Title: Mvb12a, Multivesicular body subunit 12A in Mus musculus

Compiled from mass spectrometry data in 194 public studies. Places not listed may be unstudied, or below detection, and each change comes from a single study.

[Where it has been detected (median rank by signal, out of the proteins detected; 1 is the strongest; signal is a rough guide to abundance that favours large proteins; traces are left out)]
- MIN6 cells  no. 130 of 8300 (1 study)
- lung adenocarcinoma cells  no. 1200 of 5500 (1 study)
- pancreatic cancer cells  no. 1400 of 7100 (1 study)
- Hepa 1-6 cells  no. 1400 of 6100 (2 studies, 750 to 2000)
- C2C12 cells  no. 1600 of 7200 (1 study)
- paw skin  no. 1700 of 6900 (2 studies, 1500 to 2000)
- nucleus pulposus  no. 1600 of 4300 (1 study)
- pancreatic islets  no. 2400 of 8500 (2 studies, 2200 to 2600)
- primary myoblasts  no. 2100 of 6000 (1 study)
- thoracic aorta  no. 2600 of 7900 (1 study)
- IMG microglial cells  no. 2600 of 7700 (2 studies)
- Hoxb8-derived macrophages  no. 2100 of 5100 (2 studies, 1600 to 2600)
- brain endothelial cells  no. 2500 of 7200 (1 study)
- mini-oocytes  no. 2500 of 6000 (1 study)
- mammary tumor cells  no. 1700 of 2700 (1 study)
- pancreas  no. 2900 of 7400 (2 studies, 1700 to 4000)
- pluripotent stem cells  no. 2800 of 7000 (1 study)
- LLC cells  no. 2500 of 5500 (1 study)
- skeletal muscle  no. 2000 of 3700 (1 study)
- blood myeloid cells  no. 2600 of 6000 (1 study)
- E0771 cells  no. 2700 of 6000 (1 study)
- small cell lung cancer cells  no. 2700 of 5700 (1 study)
- B16 cells  no. 2800 of 5600 (1 study)
- heart  no. 2800 of 5900 (3 studies, 2800 to 3700)
- jejunum  no. 3200 of 7600 (2 studies, 3100 to 3400)
- colon epithelial cells  no. 2500 of 4700 (1 study)
- dentate gyrus  no. 2600 of 4700 (1 study)
- intestinal epithelial cells  no. 3200 of 7300 (1 study)
- T cells  no. 3400 of 7400 (1 study)
- NIH-3T3 cells  no. 2700 of 4900 (5 studies, 1300 to 3500)
- muscle stem cells  no. 3200 of 6900 (1 study)
- spinal cord stem cell cultures  no. 3400 of 7700 (1 study)
- Neuro-2a cells  no. 3400 of 7200 (2 studies, 1900 to 4800)
- B16-F10 cells  no. 3400 of 7400 (1 study)
- small intestine  no. 3300 of 6900 (1 study)
- glomerulus  no. 3400 of 7400 (2 studies, 1200 to 5600)
- CD8+ T cells  no. 3300 of 6800 (9 studies, middle half 3200 to 3800)
- immortalized bone marrow-derived macrophages  no. 2400 of 3500 (3 studies, 2100 to 3500)
- full-grown oocytes  no. 2600 of 4200 (1 study)
- podocytes  no. 3500 of 7400 (1 study)
- CLU177 cells  no. 2600 of 4100 (1 study)
- testis  no. 4000 of 9500 (2 studies, 3700 to 4300)
- embryonic fibroblasts  no. 3400 of 6800 (13 studies, middle half 2600 to 3700)
- cultured microglia  no. 3400 of 7000 (1 study)
- RAW264.7 cells  no. 3200 of 6200 (1 study)
- embryonic stem cells  no. 3000 of 5300 (14 studies, middle half 2700 to 3900)
- microglia  no. 3300 of 6300 (3 studies, 2500 to 3600)
- liver  no. 3500 of 6800 (19 studies, middle half 3100 to 4400)
- peritoneal macrophages  no. 3500 of 6800 (1 study)
- mIMCD-3 cells  no. 2900 of 4700 (1 study)
- natural killer cells  no. 2900 of 4600 (2 studies, 2600 to 3200)
- CD4+ T cells  no. 3600 of 7100 (5 studies, 2700 to 4700)
- lung  no. 3900 of 8200 (6 studies, 2700 to 5900)
- bone marrow-derived macrophages  no. 3500 of 6500 (3 studies, 3300 to 5300)
- retinal progenitor cells  no. 3000 of 4700 (1 study)
- lung fibroblasts  no. 3700 of 7100 (1 study)
- MEF cells  no. 3200 of 5100 (1 study)
- spleen  no. 4100 of 8200 (2 studies, 4000 to 4300)
- retina  no. 3300 of 5300 (4 studies, 3100 to 5100)
- ML-1 cells  no. 3800 of 7000 (1 study)
- tenocytes  no. 3600 of 6200 (1 study)
- splenic red pulp macrophages  no. 3700 of 6400 (1 study)
- Th17 cells  no. 3600 of 6000 (1 study)
- iKras PDAC cells  no. 3300 of 5100 (1 study)
- dorsal root ganglion  no. 4400 of 8800 (2 studies, 3800 to 5000)
- activated splenocytes  no. 3300 of 5000 (1 study)
- glomeruli  no. 4700 of 9700 (1 study)
- fibroblasts  no. 3300 of 4800 (1 study)
- cardiac outflow tract  no. 3800 of 6200 (1 study)
- MutuDC cells  no. 3800 of 6400 (1 study)
- calvarial osteoblasts  no. 3300 of 4800 (1 study)
- hepatoma cells  no. 4500 of 8600 (1 study)
- J774A.1 cells  no. 3800 of 5900 (1 study)
- Th2 cells  no. 4200 of 7200 (1 study)
- B cells  no. 4300 of 7500 (1 study)
- LM3 cells  no. 3800 of 5800 (1 study)
- lymph node T cells  no. 4100 of 7000 (1 study)
- γδT17 cells  no. 3900 of 6100 (1 study)
- sciatic nerve  no. 4200 of 7000 (3 studies, 3800 to 4300)
- BV-2 cells  no. 4300 of 7100 (2 studies, 4200 to 4400)
- cytotoxic T cells  no. 4200 of 6800 (3 studies, 3700 to 4300)
- CGR8 cells  no. 4000 of 6000 (1 study)
- liver sinusoidal endothelial cells  no. 4200 of 6500 (1 study)
- kidney glomerulus  no. 4900 of 8800 (1 study)
- round spermatids  no. 4400 of 7000 (1 study)
- ovary  no. 4900 of 7900 (1 study)
- cortical neurons  no. 5200 of 8600 (1 study)
- stomach  no. 5000 of 8000 (2 studies, 4500 to 5500)
- spermatocytes  no. 4700 of 7000 (1 study)
- colon  no. 5400 of 8800 (3 studies, 3700 to 5700)
- blood progenitor cells  no. 5200 of 8300 (1 study)
- kidney  no. 5500 of 8700 (2 studies, 4500 to 6500)
- spermatogonia  no. 5100 of 7300 (1 study)
- intestine  no. 5400 of 8000 (1 study)
- brain  no. 5800 of 8400 (4 studies, 4300 to 7100)
- spinal cord macrophages  no. 5800 of 8400 (1 study)
- visceral adipose tissue  no. 6100 of 8700 (1 study)

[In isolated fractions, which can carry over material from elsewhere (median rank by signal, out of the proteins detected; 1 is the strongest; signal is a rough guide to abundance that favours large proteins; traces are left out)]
- RAW264.7 cells, exosomes  no. 190 of 790 (1 study)
- B16-F1R2 cells, extracellular vesicles  no. 260 of 1500 (1 study)
- B16-F1 cells, extracellular vesicles  no. 280 of 1500 (1 study)
- brain endothelial cells, extracellular vesicles  no. 530 of 4900 (1 study)
- B16-F10 cells, extracellular vesicles  no. 320 of 1400 (2 studies, 260 to 370)
- T-cell blasts, T-cell immunological synaptosomes  no. 620 of 3300 (1 study)
- cytotoxic T cells, extracellular vesicles  no. 430 of 1500 (1 study)
- dermal microvascular endothelial cells, extracellular vesicles  no. 650 of 3300 (1 study)
- T-cell blasts, exosomes  no. 710 of 3100 (1 study)
- C2C12 cells, cytoplasm  no. 1500 of 6900 (1 study)
- brain microvessels, microvascular fragments  no. 2300 of 9100 (1 study)

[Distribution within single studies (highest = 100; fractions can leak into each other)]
- cultured microglia 100, BV-2 cells 55, microglia 20
- paw skin 100, dorsal root ganglion 28, sciatic nerve 25, dorsal spinal cord 19
- fractions of 4T1 cells: small extracellular vesicles 100, motile vesicles 2, large extracellular vesicles 2, blebbisomes 1, down to 2800 g pellet 1

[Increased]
- splenic CD23+ B cells from mice, purified and stimulated in vitro | TLR9 ligand added vs none, in wild-type B cells stimulated with anti-IgM and anti-CD40 | 1.4× (n=4)
- splenic CD23+ B cells from mice, purified and stimulated in vitro | TLR9 ligand added vs none, in Rock1 knockout B cells stimulated with anti-IgM and anti-CD40 | 1.4× (n=4)
- B cells purified from lymph nodes of adult C57BL/6 mice | anti-CD40 (40 h) vs naive | 1.8× (n=3)
- B cells purified from lymph nodes of adult C57BL/6 mice | anti-CD40 + IL-4 (40 h) vs naive | 1.5× (n=3)
- B cells purified from lymph nodes of adult C57BL/6 mice | anti-IgM (40 h) vs naive | 1.6× (n=3)
- B cells purified from lymph nodes of adult C57BL/6 mice | anti-IgM + anti-CD40 (40 h) vs naive | 1.8× (n=3)
- B cells purified from lymph nodes of adult C57BL/6 mice | anti-IgM + anti-CD40 + IL-4 (40 h) vs naive | 1.6× (n=3)
- in vitro activated cytotoxic T lymphocytes from mouse, maintained in IL-2 | Usp30 knockout vs wild type, both restimulated with anti-CD3 for 4.5 h plus cycloheximide | 1.6× (n=4)
- epiblast-like cells differentiated for 48 h from mouse J1 embryonic stem cells vs naive mouse J1 embryonic stem cells cultured in 2i/LIF | epiblast-like cells (48 h differentiation) vs naive embryonic stem cells, both wild type | 1.6× (n=3)
- mouse embryonic stem cell-derived gastruloids | 48 h vs 0 h | 1.9× (n=3)
- mouse embryonic stem cell-derived gastruloids | 72 h vs 0 h | 1.6× (n=3)
- mouse embryonic stem cell-derived gastruloids | 96 h vs 0 h | 1.6× (n=3)
- mouse macrophages in culture | Neisseria OMVs (50 µg/mL, 24 h) vs PBS | 1.6× (n=3)
- cultured primary mouse mast cells | IgE and IL-33 vs untreated | 1.9× (n=4)
- cultured primary mouse mast cells | IL-4 and IL-33 vs untreated | 1.8× (n=4)
- cultured primary mouse mast cells | IgE, IL-4 and IL-33 vs untreated | 2× (n=4)
- oocyte-like cells (mini-oocytes) induced in culture from mouse embryonic stem cells vs fully grown oocytes collected from ovaries of mice | 4F mini-oocytes (day 21) vs in vivo fully grown oocytes | 1.6× (n=3)
- sorted male germ cells from mouse testis | early pachytene vs zygotene spermatocytes | 2.4× (n=3)
- spleen of C57BL/6J mice | 4 weeks vs 1 week of age | 1.7× (n=10)

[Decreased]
- splenic follicular B cells from mice, sorted and activated in culture with anti-IgM and IL-4 for 24 h | Myc knockout vs control | 1.8× (n=3)
- primary B cells from mouse lymph nodes, activated in culture | rapamycin vs no rapamycin, both with anti-IgM + anti-CD40 + IL-4 | 2× (n=3)
- EpCAM+ colonic epithelial cells sorted from distal colon of C57BL/6 mice | wild-type C. rodentium-attached cells (6 dpi) vs uninfected | 1.7× (n=3)
- EpCAM+ colonic epithelial cells sorted from distal colon of C57BL/6 mice | CRM12 C. rodentium-attached cells (6 dpi) vs uninfected | 1.6× (n=3)
- mouse embryonic fibroblasts and early iPSC colonies during reprogramming with Yamanaka factors | day 3 vs day 0 of reprogramming, CYLD-deficient | 1.5× (n=3)
- immortalized bone-marrow-derived macrophages from mice | transfected Kdo2-lipid A (1 ng/mL, 24 h) vs untreated | quantified only in Untreated (n=3)
- intestinal epithelial cells isolated from the colon of mice | wild-type Citrobacter rodentium infection vs uninfected | 1.3× (n=2)
- livers of adult female mice after 24 h fasting | hepatocyte Tsc1 knockout vs wild type | 1.3× (n=4)
- livers of adult female mice after 24 h fasting | hepatocyte Tsc1 knockout with RagA GTP vs wild type | 1.5× (n=4)
- mouse embryonic fibroblast (MEF) cells | osmotic stress (sucrose 450 mosm/L, 24 h) vs control medium, both mock transfected | 1.7× (n=5)
- mouse NIH-3T3 fibroblasts | valinomycin vs vehicle | 2.1× (n=3)
- sorted male germ cells from mouse testis | zygotene vs leptotene spermatocytes | 4.5× (n=3)
- subcutaneous white adipose tissue of male C57BL/6J mice | cold (5 °C) vs thermoneutral (30 °C), 3 weeks | quantified only in sWAT thermoneutral (n=5)
- murine T cells | hypoxia vs normoxia, wild type | 1.5× (n=4)

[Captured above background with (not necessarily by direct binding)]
- biotinylated proteins captured from hippocampal CA1 pyramidal neurons of mice | PSD95 intrabody-TurboID vs control TurboID, wild-type mice, 1 month | 3.1× (n=4)
- anti-HA lysosome immunoprecipitates from mouse Neuro-2a neuroblastoma cells | TMEM192-3xHA anti-HA LysoIP vs untagged background, cells expressing human APOE3 | 90× (n=3)
- anti-HA lysosome immunoprecipitates from mouse Neuro-2a neuroblastoma cells | TMEM192-3xHA anti-HA LysoIP vs untagged background, cells expressing human APOE4 | 11× (n=3)

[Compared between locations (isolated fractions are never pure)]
- extracellular vesicles from mouse 4T1 breast cancer cells | MoVes vs small EVs | 36× lower (n=3)
- Mus musculus | liver vs brain | 1.9× higher (n=2)
- mouse neural stem cells | nucleus vs whole cell input | 1.6× lower (n=4)
- Mus musculus T-cell blasts | TIS vs parental cell lysate | 66× higher (n=3)
- Mus musculus T-cell blasts | exosomes vs parental cell lysate | 80× higher (n=3)
- Mus musculus T-cell blasts | TIS vs parental cell lysate | 67× higher (n=3)
- Mus musculus T-cell blasts | exosomes vs parental cell lysate | 83× higher (n=3)

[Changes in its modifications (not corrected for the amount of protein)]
- S161 phosphorylation (Q78HU3): Erk1-knockout, Erk2-null mouse embryonic stem cells expressing analogue-sensitive Erk2 Q103A and inducible cRAF-ErT2 | 4OHT induction of cRAF-ErT2 (2 h) vs non-induced, both with DMSO | 3.5× higher (n=3)
- S161 phosphorylation (Q78HU3): Erk1-knockout, Erk2-null mouse embryonic stem cells expressing analogue-sensitive Erk2 Q103A and inducible cRAF-ErT2 | 1-NM-PP1 vs DMSO pretreatment, both with 4OHT induction | 3× lower (n=3)
- S161 phosphorylation (Q78HU3): quiescent primary lung fibroblasts from mice, grown to confluence in culture | 32 °C vs 37 °C, both in 350 mOsm/l medium | 1.6× lower (n=2)
- S161 phosphorylation (Q78HU3): mouse NMuMG mammary epithelial cells stably expressing the indicated construct | full-length Fgfr2 overexpression vs GFP | 1.6× higher (n=4)
- S161 phosphorylation (Q78HU3): mouse NMuMG mammary epithelial cells stably expressing the indicated construct | Fgfr2 lacking exon 18 overexpression vs GFP | 1.7× higher (n=4)
- S168 phosphorylation (Q78HU3): mouse 3T3-L1 adipocytes differentiated in culture | antimycin A vs untreated, both insulin-stimulated | 1.7× lower (n=4)
- S168 phosphorylation (Q78HU3): mouse 3T3-L1 adipocytes differentiated in culture | antimycin A vs untreated, both unstimulated | 1.9× lower (n=4)
- S168 phosphorylation (Q78HU3): quiescent primary lung fibroblasts from mice, grown to confluence in culture | 32 °C vs 37 °C, both in 350 mOsm/l medium | 1.8× lower (n=2)
- S168 phosphorylation (Q78HU3): mouse NIH3T3 cell clones stably expressing human Erk1 | day 3 vs day 1 after plating, Erk1 R84H | 3.9× lower (n=3)
- S168 phosphorylation (Q78HU3): mouse NIH3T3 cell clones stably expressing human Erk1 | BVD-523 vs no inhibitor, wild-type Erk1, day 3 | 5.6× lower (n=3)
- S168 phosphorylation (Q78HU3): mouse NIH3T3 cell clones stably expressing human Erk1 | BVD-523 vs no inhibitor, Erk1 R84S, day 3 | 4.6× lower (n=3)
- S168 phosphorylation (Q78HU3): mouse NMuMG mammary epithelial cells stably expressing the indicated construct | Fgfr2 lacking exon 18 overexpression vs GFP | 2.8× higher (n=4)
- S168 phosphorylation (Q78HU3): mouse NMuMG mammary epithelial cells stably expressing the indicated construct | Fgfr2 lacking exon 18 vs full-length Fgfr2 | 1.9× higher (n=4)
- S200 phosphorylation (Q78HU3): mouse NMuMG mammary epithelial cells stably expressing the indicated construct | Fgfr2 lacking exon 18 overexpression vs GFP | 1.5× higher (n=4)